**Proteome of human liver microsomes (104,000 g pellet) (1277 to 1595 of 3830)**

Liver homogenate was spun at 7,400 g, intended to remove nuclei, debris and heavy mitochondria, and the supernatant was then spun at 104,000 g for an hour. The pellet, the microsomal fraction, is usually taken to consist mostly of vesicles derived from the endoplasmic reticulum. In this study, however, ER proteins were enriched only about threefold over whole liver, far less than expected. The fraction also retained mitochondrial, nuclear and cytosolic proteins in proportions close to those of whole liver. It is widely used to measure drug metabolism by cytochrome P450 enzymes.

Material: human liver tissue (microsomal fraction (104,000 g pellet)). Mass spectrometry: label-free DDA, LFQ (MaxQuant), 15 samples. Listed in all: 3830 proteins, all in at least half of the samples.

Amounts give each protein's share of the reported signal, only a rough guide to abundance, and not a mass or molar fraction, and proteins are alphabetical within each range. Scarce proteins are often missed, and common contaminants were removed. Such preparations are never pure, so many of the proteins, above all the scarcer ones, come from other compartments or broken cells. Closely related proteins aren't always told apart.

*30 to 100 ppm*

| gene name | known location |
| --- | --- |
| AARS1 | cytoplasm and nucleus |
| AASS | mitochondrion |
| ABCC3 | basolateral cell membrane and basal cell membrane |
| ACAD9 | mitochondrion |
| ACSM2A | mitochondrion |
| ACSS3 | mitochondrion |
| ADPGK | secreted |
| ADRM1 | cytoplasm and nucleus |
| AGK | mitochondrion |
| AIMP2 | cytoplasm and cytosol |
| AKR1C3 | cytoplasm |
| ALDOC |  |
| AMFR | endoplasmic reticulum |
| AMT | mitochondrion |
| ANKFY1 | cytoplasm and endosome membrane |
| APOA4 | secreted |
| APOL3 | cytoplasm |
| APOOL | mitochondrion |
| APRT | cytoplasm |
| ARHGDIA | cytoplasm |
| ARL8A | late endosome membrane and lysosome |
| ARPC1A | cytoplasm and cytoskeleton |
| ARPC1B | cytoplasm and cytoskeleton |
| ARPC3 | cytoplasm and cytoskeleton |
| ARPC5 | cytoplasm and cytoskeleton |
| ATAD1 | mitochondrion and peroxisome |
| ATL2 | endoplasmic reticulum |
| ATP2B4 | cell membrane and cell projection |
| ATP5MJ | mitochondrion |
| ATP6V0A1 | cytoplasmic vesicle and clathrin-coated vesicle membrane |
| ATP6V0D1 | membrane and lysosome |
| ATP6V1B2 | apical cell membrane and melanosome |
| BCAM | cell membrane |
| BCKDHB | mitochondrion |
| BCL2L13 | mitochondrion and nucleus |
| BCS1L | mitochondrion |
| C11orf54 | nucleus and cytoplasm |
| C1QB | secreted and cell surface |
| C1QC | secreted and cell surface |
| C6 | secreted and target cell membrane |
| C8A | secreted and target cell membrane |
| C8G | secreted and target cell membrane |
| CALD1 | cytoplasm and cytoskeleton |
| CAMK1D | cytoplasm and nucleus |
| CAMP | secreted and vesicle |
| CAPN5 |  |
| CAPNS1 | cytoplasm and cell membrane |
| CAPZA1 | cytoplasm and cytoskeleton |
| CAPZB | cytoplasm and cytoskeleton |
| CAVIN2 | cytoplasm and cytosol |
| CBR4 | mitochondrion |
| CD47 | cell membrane |
| CD63 | cell membrane and lysosome |
| CEACAM1 | cell membrane and lateral cell membrane |
| CERS4 | endoplasmic reticulum |
| CES3 | endoplasmic reticulum |
| CFI | secreted and extracellular space |
| CHMP4B | cytoplasm and cytosol |
| CLCC1 | endoplasmic reticulum |
| CLYBL | mitochondrion |
| CMPK1 | nucleus and cytoplasm |
| CNPY3 | endoplasmic reticulum |
| COG5 | cytoplasm and cytosol |
| COQ6 | mitochondrion and Golgi |
| COQ9 | mitochondrion |
| CORO1B | cytoplasm and cytoskeleton |
| CPOX | mitochondrion |
| CRTAP | secreted and extracellular space |
| CSDE1 | cytoplasm and stress granule |
| CYBA | cell membrane |
| CYP2J2 | endoplasmic reticulum and microsome membrane |
| DCAKD |  |
| DDAH1 |  |
| DDX6 | cytoplasm and p-body |
| DHRS4 | peroxisome and nucleus |
| DHRSX | lipid droplet and secreted |
| DIABLO | mitochondrion and cytoplasm |
| DIAPH1 | cell membrane and cell projection |
| DNAJA3 | mitochondrion and cytoplasm |
| DNAJB1 | cytoplasm and nucleus |
| DPAGT1 | endoplasmic reticulum |
| DPM3 | endoplasmic reticulum |
| DPYSL2 | cytoplasm and cytosol |
| DRG1 | nucleus and cytoplasm |
| DTX3L | cytoplasm and nucleus |
| DYNLL2 | cytoplasm and cytoskeleton |
| EEFSEC | cytoplasm and nucleus |
| EIF3K | nucleus and cytoplasm |
| EIF4A3 | nucleus and cytoplasm |
| EMD | nucleus |
| ENPEP | cell membrane |
| EPS8L2 | cytoplasm and cell projection |
| EPX | cytoplasmic granule |
| ERGIC3 | endoplasmic reticulum and Golgi |
| EXOC3L4 |  |
| F11 | secreted |
| F7 | secreted |
| F9 | secreted |
| FAAH | endomembrane system and cytoplasm |
| FAM8A1 | membrane |
| FAM98A |  |
| FARP1 | cell membrane and synapse |
| FN3K |  |
| FSCN1 | cytoplasm and cytosol |
| FUCA1 | lysosome |
| G3BP1 | cytoplasm and cytosol |
| GAK | cytoplasm and perinuclear region |
| GDA |  |
| GFPT1 |  |
| GHITM | mitochondrion |
| GJB1 | cell membrane and cell junction |
| GLB1 | lysosome and cytoplasm |
| GLO1 |  |
| GNA13 | cell membrane and melanosome |
| GNAI3 | cytoplasm and cell membrane |
| GNG7 | cell membrane |
| GPR89A/GPR89B | Golgi |
| GPX4 | mitochondrion and cytoplasm |
| GRAMD4 | mitochondrion and endoplasmic reticulum |
| GSTZ1 | cytoplasm |
| HAL |  |
| HDAC6 | cytoplasm and cytoskeleton |
| HEXB | lysosome and cytoplasmic vesicle |
| HIP1 | cytoplasm and nucleus |
| HIP1R | cytoplasm and perinuclear region |
| HMGB2 | nucleus and chromosome |
| HNRNPA0 | nucleus |
| HP1BP3 | nucleus and chromosome |
| HSD3B7 | endoplasmic reticulum |
| HUWE1 | cytoplasm and nucleus |
| HYDIN | cell projection and cilium |
| ICAM1 | membrane |
| IER3IP1 | endoplasmic reticulum |
| IFITM3 | cell membrane and late endosome membrane |
| IGHV3-72 | secreted and cell membrane |
| IMPDH2 | cytoplasm and nucleus |
| IPO5 | cytoplasm and nucleus |
| ISOC1 |  |
| ITGA9 | membrane |
| ITGAM | cell membrane and membrane raft |
| ITGAV | cell membrane and cell junction |
| ITGB2 | cell membrane and membrane raft |
| KPNA6 |  |
| KPNB1 | cytoplasm and nucleus |
| KRAS | cell membrane and endomembrane system |
| LCN2 | secreted and cytoplasmic granule lumen |
| LETM1 | mitochondrion |
| LGALS3 | cytoplasm and nucleus |
| LILRB5 | membrane |
| LSR | cell membrane and cell junction |
| MAN1A1 | Golgi |
| MAP4 |  |
| MAPK1 | cytoplasm and cytoskeleton |
| MARCKS | cell membrane and cytoplasm |
| MATR3 | nucleus |
| MFN2 | mitochondrion |
| MGAT1 | Golgi and cytoplasm |
| MLYCD | cytoplasm and mitochondrion |
| MMAA | mitochondrion and cytoplasm |
| MMAB | mitochondrion |
| MME | cell membrane |
| MTOR | lysosome and endoplasmic reticulum |
| MTX1 | membrane and mitochondrion |
| MYORG | nucleus and endoplasmic reticulum |
| NAA15 | cytoplasm and nucleus |
| NAAA | lysosome and membrane |
| NAGLU | lysosome |
| NAPG | membrane and Golgi |
| NDRG1 | cytoplasm and cytosol |
| NDUFA3 | mitochondrion |
| NDUFB1 | mitochondrion |
| NDUFB11 | mitochondrion |
| NDUFB5 | mitochondrion |
| NDUFB8 | mitochondrion |
| NDUFB9 | mitochondrion |
| NDUFS4 | mitochondrion |
| NDUFS6 | mitochondrion |
| NDUFS8 | mitochondrion |
| NDUFV2 | mitochondrion |
| NENF | secreted and extracellular space |
| NHERF2 | endomembrane system and nucleus |
| NONO | nucleus and nucleolus |
| NPC2 | secreted and endoplasmic reticulum |
| NSFL1C | nucleus and Golgi |
| OAS3 | cytoplasm and nucleus |
| OPLAH | cytoplasm and cytosol |
| ORMDL3 | endoplasmic reticulum |
| OSTC | endoplasmic reticulum and membrane |
| PABPC4 | cytoplasm |
| PACSIN2 | cytoplasm and cytoskeleton |
| PACSIN3 | cytoplasm and cell membrane |
| PALM3 | cytoplasm and cell membrane |
| PARP1 | chromosome and nucleus |
| PARP9 | cytoplasm and cytosol |
| PCBD1 | cytoplasm and nucleus |
| PCYT2 |  |
| PEX11G | peroxisome |
| PEX14 | peroxisome |
| PGLS | cytoplasm |
| PHKG2 |  |
| PI4K2A | Golgi and membrane raft |
| PLA2G12B | secreted |
| PLD3 | endoplasmic reticulum and lysosome |
| PLOD3 | rough endoplasmic reticulum and endoplasmic reticulum |
| PLXNB2 | cell membrane |
| PNKD | cell membrane and mitochondrion |
| PNPO |  |
| PPP1CA | cytoplasm and nucleus |
| PRG4 | secreted |
| PRKAB2 |  |
| PRKACA | cytoplasm and cell membrane |
| PRKAR1A | cell membrane |
| PSMB10 | cytoplasm and nucleus |
| PSMB9 | cytoplasm and nucleus |
| PTGES2 | Golgi and cytoplasm |
| PTMS |  |
| PTRH2 | mitochondrion |
| PURA | nucleus |
| PZP | secreted |
| RAB21 | endoplasmic reticulum and Golgi |
| RAB27A | membrane and melanosome |
| RABL3 |  |
| RAN | nucleus and cytoplasm |
| RBM10 | nucleus |
| RDH10 | microsome membrane and endoplasmic reticulum |
| RDH5 | endoplasmic reticulum |
| RGN | cytoplasm |
| RNASE2 | lysosome and cytoplasmic granule |
| RNASE3 | secreted |
| RNH1 | cytoplasm and nucleus |
| RPL37 | cytoplasm |
| RPS4Y1 |  |
| RRAS2 | cell membrane and Golgi |
| RSU1 |  |
| S100A10 |  |
| SCD | endoplasmic reticulum |
| SCLY | cytoplasm and cytosol |
| SDF4 | Golgi and cytoplasm |
| SEC13 | cytoplasmic vesicle and copii-coated vesicle membrane |
| SEC62 | endoplasmic reticulum |
| SEPSECS | cytoplasm |
| SEPTIN11 | cytoplasm and cytoskeleton |
| SEPTIN9 | cytoplasm and cytoskeleton |
| SET/SETSIP | cytoplasm and cytosol |
| SIGLEC1 | cell membrane and secreted |
| SLC16A1 | cell membrane and basolateral cell membrane |
| SLC22A7 | basolateral cell membrane and apical cell membrane |
| SLC22A9 | basolateral cell membrane |
| SLC25A10 | mitochondrion |
| SLC25A42 | mitochondrion |
| SLC27A4 | endoplasmic reticulum |
| SLC35D1 | endoplasmic reticulum |
| SLC35F6 | mitochondrion and lysosome |
| SLC39A11 | cell membrane and nucleus |
| SLC39A14 | cell membrane and apical cell membrane |
| SLC3A2 | apical cell membrane and cell membrane |
| SLC66A2 | membrane |
| SLC67A1 | apical cell membrane |
| SNX3 | early endosome and cytoplasmic vesicle |
| SORL1 | Golgi and endosome membrane |
| SPCS1 | endoplasmic reticulum |
| SPR | cytoplasm |
| SPTLC3 | endoplasmic reticulum |
| SQLE | microsome membrane and endoplasmic reticulum |
| SRP9 | cytoplasm |
| SRSF2 | nucleus and nucleoplasm |
| STAB2 | cell membrane and cytoplasm |
| STAU1 | cytoplasm and rough endoplasmic reticulum |
| STEAP4 | cell membrane and Golgi |
| STIP1 | cytoplasm and nucleus |
| STX12 | endosome membrane and Golgi |
| STX5 | endoplasmic reticulum and Golgi |
| SUCLG1 | mitochondrion |
| SYPL1 | cytoplasmic vesicle membrane and melanosome |
| TAGLN2 |  |
| TAP1 | endoplasmic reticulum |
| TAP2 | endoplasmic reticulum |
| TAPBP | endoplasmic reticulum |
| TAPBPL | cell membrane and endoplasmic reticulum |
| TAPT1 | cytoplasm and cytoskeleton |
| TBXAS1 | endoplasmic reticulum |
| TCIRG1 | membrane |
| TGOLN2 | cell membrane and Golgi |
| TIMM8A | mitochondrion |
| TLCD4 | membrane |
| TM9SF4 | membrane and Golgi |
| TMEM126A | mitochondrion |
| TMEM192 | lysosome and late endosome |
| TMEM214 | endoplasmic reticulum |
| TMEM256 | membrane |
| TMEM43 | endoplasmic reticulum and nucleus |
| TMEM53 | nucleus |
| TMUB1 | membrane and postsynaptic cell membrane |
| TOLLIP | cytoplasm and endosome |
| TOMM40 | mitochondrion |
| TPD52 |  |
| TPD52L2 |  |
| TSN | cytoplasm and nucleus |
| TTC36 |  |
| TTPA | cytoplasm |
| TXNDC12 | endoplasmic reticulum |
| TXNL1 | cytoplasm and nucleus |
| TYMP |  |
| U2AF2 | nucleus |
| UBE2N | nucleus and cytoplasm |
| UBE4A | cytoplasm |
| UPF1 | cytoplasm and p-body |
| UPF2 | cytoplasm and perinuclear region |
| UQCR10 | mitochondrion |
| UQCRH/UQCRHL | mitochondrion |
| VPS26A | cytoplasm and endosome membrane |
| VPS35L | membrane and endosome |
| WASF2 | cytoplasm and cytoskeleton |
| WASHC4 | early endosome |
| WASHC5 | cytoplasm and cytosol |
| WDR11 | cytoplasm and cytoskeleton |
| XYLB |  |
| YARS1 | cytoplasm and nucleus |
| ZC3HAV1 | cytoplasm and nucleus |